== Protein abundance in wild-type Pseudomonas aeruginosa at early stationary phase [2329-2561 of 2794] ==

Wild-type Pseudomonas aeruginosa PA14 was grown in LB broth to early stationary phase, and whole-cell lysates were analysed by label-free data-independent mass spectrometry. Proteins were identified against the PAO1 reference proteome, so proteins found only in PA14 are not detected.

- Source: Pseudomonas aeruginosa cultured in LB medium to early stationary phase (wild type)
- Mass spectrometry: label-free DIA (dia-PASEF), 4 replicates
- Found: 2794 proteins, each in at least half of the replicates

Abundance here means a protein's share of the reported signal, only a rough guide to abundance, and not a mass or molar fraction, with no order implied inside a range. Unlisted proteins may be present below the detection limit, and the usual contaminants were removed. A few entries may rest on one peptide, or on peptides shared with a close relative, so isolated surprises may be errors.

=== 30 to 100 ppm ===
Symbol,Accession,Name
bauD,Q9I703,Probable GABA permease
bfiR,Q9HWI5,BfiR
cti,Q9I2P9,Cis/trans isomerase
cysM,Q9I526,Cysteine synthase B
flgL,Q9I4P2,Flagellar hook-associated protein type 3 FlgL
ftsW,Q9HW00,Probable peptidoglycan glycosyltransferase FtsW
glnD,Q9Z9H0,Bifunctional uridylyltransferase/uridylyl-removing enzyme
hcp1,Q9I747,Protein hcp1
hfq,Q9HUM0,RNA-binding protein Hfq
hutC,Q9HU78,Histidine utilization repressor
kdpD,Q9I389,histidine kinase
kynA,Q9I0Q7,"Tryptophan 2,3-dioxygenase"
lasR,P25084,Transcriptional activator protein LasR
lpxL,Q9HYZ8,Lipid A biosynthesis acyltransferase
mraY,Q9HVZ8,Phospho-N-acetylmuramoyl-pentapeptide-transferase
nadD,Q9HX21,Probable nicotinate-nucleotide adenylyltransferase
nalC,Q9HXS0,NalC
ndh,Q9HVN9,NADH dehydrogenase
ohrR,Q9HZZ4,OhrR
PA0064,Q9I768,Transmembrane protein
PA0068,Q9I764,YheV family metal-binding protein
PA0117,Q9I715,Probable short chain dehydrogenase
PA0165,Q9I6W7,Nucleoside-binding outer membrane protein
PA0267,Q9I6M3,Response regulator
PA0290,Q9I6K0,Diguanylate cyclase
PA0308,Q9I6I3,Serine aminopeptidase S33 domain-containing protein
PA0368,Q9I6C6,AB hydrolase-1 domain-containing protein
PA0448,Q9I670,Probable transcriptional regulator
PA0554,Q9I5Y2,C-type lysozyme inhibitor domain-containing protein
PA0604,Q9I5T4,Probable binding protein component of ABC transporter
PA0797,Q9I5E1,Probable transcriptional regulator
PA0860,Q9I581,Probable ATP-binding/permease fusion ABC transporter
PA0877,Q9I568,Probable transcriptional regulator
PA0879,Q9I566,Probable acyl-CoA dehydrogenase
PA1030,Q9I4U4,RES domain-containing protein
PA1043,Q9I4T1,Collagen-like protein
PA1089,Q9I4P0,phosphoserine phosphatase
PA1132,Q9I4K3,Lipoprotein
PA1136,Q9I4J9,Probable transcriptional regulator
PA1200,Q9I4D8,O-methyltransferase
PA1201,Q9I4D7,Probable transcriptional regulator
PA1271,Q9I473,Probable tonB-dependent receptor
PA1470,Q9I3P2,Probable short-chain dehydrogenase
PA1558,Q9I3F9,KANL3/Tex30 alpha/beta hydrolase-like domain-containing protein
PA1622,Q9I3A0,Probable hydrolase
PA1676,Q9I349,Transmembrane protein
PA1731,Q9I306,DUF403 domain-containing protein
PA2032,Q9I283,Probable transcriptional regulator
PA2134,Q9I1Y1,DUF4142 domain-containing protein
PA2251,Q9I1L8,XRE family transcriptional regulator
PA2477,Q9I105,Probable thiol:disulfide interchange protein
PA2497,Q9I0Y5,Probable transcriptional regulator
PA2523,G3XD16,Probable two-component response regulator
PA2682,Q9I0F6,carboxymethylenebutenolidase
PA2854,Q9HZZ0,"L,D-transpeptidase catalytic domain-containing protein"
PA2872,Q9HZX4,CHAD domain-containing protein
PA2899,Q9HZU8,Probable transcriptional regulator
PA3133,Q9HZ91,Probable transcriptional regulator
PA3302,G3XD52,MaoC-like domain-containing protein
PA3354,Q9HYP2,DUF2064 domain-containing protein
PA3564,Q9HY53,Uncharacterized protein
PA3623,P45682,Lipoprotein NlpD/LppB homolog
PA3660,Q9HXX9,Probable sodium/hydrogen antiporter
PA3756,Q9HXN9,"L,D-transpeptidase catalytic domain-containing protein"
PA3760,Q9HXN5,phosphoenolpyruvate--protein phosphotransferase
PA3768,Q9HXM7,Probable metallo-oxidoreductase
PA3793,Q9HXK4,Lipoprotein
PA3889,Q9HXC4,Glycine-betaine-binding protein
PA3941,Q9HX75,HAD family hydrolase
PA4049,Q9HWX9,Solute-binding protein family 3/N-terminal domain-containing protein
PA4321,Q9HW80,DUF4350 domain-containing protein
PA4451,Q9HVW6,BolA family transcriptional regulator
PA4633,Q9HVF8,Probable chemotaxis transducer
PA4676,Q9HVB9,Carbonic anhydrase
PA4924,Q9HUP0,LysM domain-containing protein
PA5002,Q9HUG3,Uncharacterized protein
PA5020,Q9HUE9,Probable acyl-CoA dehydrogenase
PA5087,Q9HU96,Sel1 repeat family protein
PA5150,Q9HU34,Probable short-chain dehydrogenase
PA5179,Q9HU10,Probable transcriptional regulator
PA5299,Q9HTQ5,Acetyl-CoA hydrolase/transferase C-terminal domain-containing protein
PA5310,Q9HTP4,PLD phosphodiesterase domain-containing protein
PA5432,Q9HTD4,Probable acetyltransferase
PA5471,Q9HT99,3'-phosphate/5'-hydroxy nucleic acid ligase
PA5481,Q9HT89,Uncharacterized protein PA5481
PA5508,Q9HT65,Probable glutamine synthetase
phoR,P23621,Phosphate regulon sensor protein PhoR
plpD,Q9HYQ6,"Patatin-like protein, PlpD"
ppiC1,Q9I2B3,Peptidyl-prolyl cis-trans isomerase C
prmA,Q9HUW3,Ribosomal protein L11 methyltransferase
psrA,Q9HZJ9,Transcriptional regulator PsrA
pyoS5,Q9I4Y4,Pyocin S5
radA,P96963,DNA repair protein RadA
rep,Q9HTQ8,ATP-dependent DNA helicase Rep
rmuC,Q9I4U3,DNA recombination protein RmuC homolog
rsgA,Q9HUL3,Small ribosomal subunit biogenesis GTPase RsgA
str,Q9I2N7,Streptomycin 3''-phosphotransferase
tagJ,Q9I746,Type VI secretion system accessory component TagJ
thrB,P29364,Homoserine kinase
tssF1,Q9I744,Type VI secretion system component TssF1
xcpP,Q51575,Type II secretion system protein N

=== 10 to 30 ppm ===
Gene name,Accession,Protein
ada,Q9I1Z7,O6-methylguanine-DNA methyltransferase
amiC,P27017,Aliphatic amidase expression-regulating protein
ampG,G3XCT7,AmpG
apaH,Q9I5U7,"Bis(5'-nucleosyl)-tetraphosphatase, symmetrical"
bcp,Q9I4W5,thioredoxin-dependent peroxiredoxin
cobN,Q9HZQ3,Aerobic cobaltochelatase subunit CobN
cobP,Q9I466,Bifunctional adenosylcobalamin biosynthesis protein CobP
cpdA,Q9HUJ6,"Cyclic AMP (cAMP) Phosphodiesterase, CpdA"
dgcP,Q9HT84,Diguanylate cyclase DgcP
dtd,Q9HUA4,D-aminoacyl-tRNA deacylase
estX,Q9I2W8,EstX
eutC,Q9HX02,Ethanolamine ammonia-lyase small subunit
exsB,P26994,Type 3 secretion system pilotin
fadD2,Q9HYU3,Long-chain-fatty-acid--CoA ligase
folE1,Q9HYG8,GTP cyclohydrolase 1 1
fptA,P42512,Fe(3+)-pyochelin receptor
ftsQ,G3XDA7,Cell division protein FtsQ
gbt,Q9HZC6,Glycine betaine transmethylase
glcF,Q9HTK5,Glycolate oxidase iron-sulfur subunit
gltR,G3XCY6,Transcriptional regulatory protein GltR
hcpA,Q9HI36,Major exported protein
hisE,Q9HUB6,Phosphoribosyl-ATP pyrophosphatase
ilvA2,Q9I418,L-threonine dehydratase
kynB,Q9I234,Kynurenine formamidase
mexR,P52003,Multidrug resistance operon repressor
migA,Q9I5M1,"Alpha-1,6-rhamnosyltransferase MigA"
mliC,Q9I574,Membrane-bound lysozyme inhibitor of C-type lysozyme
moaB1,Q9HX98,Molybdenum cofactor biosynthesis protein B
msrP,Q9HVA4,Protein-methionine-sulfoxide reductase catalytic subunit MsrP
mtnD,Q9I341,Acireductone dioxygenase
murU,Q9I5U0,N-acetylmuramate alpha-1-phosphate uridylyltransferase
nirB,Q9I2W1,Assimilatory nitrite reductase large subunit
nuoL,Q9I0J1,NADH-quinone oxidoreductase subunit L
ohr,Q9HZZ3,Organic hydroperoxide resistance protein
PA0116,Q9I716,HTH hxlR-type domain-containing protein
PA0243,Q9I6P5,Probable transcriptional regulator
PA0268,Q9I6M2,Probable transcriptional regulator
PA0279,Q9I6L1,Probable transcriptional regulator
PA0318,Q9I6H3,Fumarylacetoacetase-like C-terminal domain-containing protein
PA0335,Q9I6F6,Histidinol-phosphatase
PA0339,Q9I6F4,NRDE family protein
PA0352,Q9I6E1,Probable transporter
PA0356,Q9I6D7,HDOD domain-containing protein
PA0491,Q9I627,Probable transcriptional regulator
PA0495,Q9I623,Carboxyltransferase domain-containing protein
PA0502,Q9I616,Probable biotin biosynthesis protein bioH
PA0544,Q9I5Z2,Calcineurin-like phosphoesterase domain-containing protein
PA0598,G3XCX9,J domain-containing protein
PA0629,G3XD75,Glycoside hydrolase family 19 protein
PA0634,G3XD68,Phage tail assembly chaperone
PA0687,Q9I5N8,Probable type II secretion system protein
PA0781,Q9I5F7,TonB-dependent receptor
PA0820,Q9I5B9,HNH domain-containing protein
PA0955,Q9I503,Lipoprotein
PA0968,Q9I4Z5,Thioesterase domain-containing protein
PA1035,Q9I4T9,Water stress and hypersensitive response domain-containing protein
PA1040,Q9I4T4,Class I SAM-dependent methyltransferase
PA1041,Q9I4T3,Probable outer membrane protein
PA1166,Q9I4H1,Dienelactone hydrolase domain-containing protein
PA1195,Q9I4E3,"N(G),N(G)-dimethylarginine dimethylaminohydrolase"
PA1312,Q9I432,Probable transcriptional regulator
PA1397,Q9I3U7,Probable two-component response regulator
PA1402,Q9I3U2,O-methyltransferase
PA1486,Q9I3M6,S58 family peptidase
PA1565,Q9I3F2,Probable oxidoreductase
PA1593,Q9I3C8,Thioesterase domain-containing protein
PA1641,Q9I384,Lipoprotein
PA1680,Q9I345,Serine aminopeptidase S33 domain-containing protein
PA1790,Q9I2V2,tRNA-(Ms[2]io[6]A)-hydroxylase
PA1791,Q9I2V1,Band 7 domain-containing protein
PA1842,Q9I2Q3,DUF469 domain-containing protein
PA1915,Q9I2I9,PucR family transcriptional regulator
PA1921,Q9I2I3,Methyltransferase domain-containing protein
PA1933,Q9I2H1,Probable hydroxylase large subunit
PA1965,Q9I2D9,Lipoprotein
PA2005,Q9I2A4,Probable transcriptional regulator
PA2108,Q9I207,Probable decarboxylase
PA2196,Q9I1S1,Probable transcriptional regulator
PA2260,Q9I1L3,AP endonuclease
PA2270,Q9I1K3,Probable transcriptional regulator
PA2316,Q9I1F9,Probable transcriptional regulator
PA2353,Q9I1C5,Cell division protein ZapE
PA2599,Q9I0N8,Solute-binding protein family 3/N-terminal domain-containing protein
PA2651,Q9I0I7,AI-2E family transporter
PA2797,Q9I046,STAS domain-containing protein
PA2895,Q9HZV2,Anti-sigma factor SbrR
PA3075,Q9HZD3,Protein BatD
PA3130,Q9HZ94,Acyl-CoA thioesterase
PA3235,Q9HZ05,DUF485 domain-containing protein
PA3273,Q9HYW8,Transcriptional regulator
PA3282,Q9HYW1,Putative DNA-binding domain-containing protein
PA3289,Q9HYV4,3-isopropylmalate dehydratase
PA3335,Q9HYR0,Class I SAM-dependent methyltransferase
PA3483,Q9HYC6,DUF4349 domain-containing protein
PA3538,Q9HY73,Probable ATP-binding component of ABC transporter
PA3598,Q9HY28,CN hydrolase domain-containing protein
PA3664,Q9HXX5,ArsC family reductase
PA3758,Q9HXN7,Probable N-acetylglucosamine-6-phosphate deacetylase
PA3825,Q9HXH7,cyclic-guanylate-specific phosphodiesterase
PA3921,Q9HX92,Probable transcriptional regulator
PA3954,Q9HX62,Luciferase-like domain-containing protein
PA4135,Q9HWP6,Probable transcriptional regulator
PA4165,Q9HWL6,Probable transcriptional regulator
PA4181,Q9HWK0,B3/B4 tRNA-binding domain-containing protein
PA4278,Q9HWC2,SPOR domain-containing protein
PA4336,Q9HW65,DJ-1/PfpI domain-containing protein
PA4381,Q9HW21,Probable two-component response regulator
PA4508,Q9HVR3,Probable transcriptional regulator
PA4703,Q9HV94,TfoX C-terminal domain-containing protein
PA4718,Q9HV80,Preprotein translocase subunit SecD
PA4853,Q9HUW0,Putative Fis-like DNA-binding protein
PA5071,Q9HUB2,Ribosomal RNA small subunit methyltransferase E
PA5116,Q9HU68,Probable transcriptional regulator
PA5121,Q9HU63,Mechanosensitive ion channel family protein
PA5135,Q9HU49,Divergent polysaccharide deacetylase family protein
PA5186,Q9HU03,Probable iron-containing alcohol dehydrogenase
pabB,Q9I2Y1,aminodeoxychorismate synthase
pbpA,G3XCV7,"Peptidoglycan D,D-transpeptidase MrdA"
pprB,Q9HWA4,Two-component response regulator PprB
prmB,Q9I347,Ribosomal protein uL3 glutamine methyltransferase
pssA,Q9HVA3,CDP-diacylglycerol--glycerol-3-phosphate 3-phosphatidyltransferase
pth,Q9HVC3,Peptidyl-tRNA hydrolase
putP,Q9I5F5,Sodium/proline symporter
rhlC,Q9I4K5,Rhamnosyltransferase 2
rpoZ,Q9HTM1,DNA-directed RNA polymerase subunit omega
soxR,Q51506,Redox-sensitive transcriptional activator SoxR
tadA,Q9HXM8,tRNA-specific adenosine deaminase
vgrG1c,Q9I0F3,Type VI secretion system spike protein VgrG1c
wbpL,G3XD50,Glycosyltransferase WbpL
xdhA,Q9I3I9,Xanthine dehydrogenase
ybeY,Q9HX37,Endoribonuclease YbeY
yfiR,Q9I4L4,Negative regulator YfiR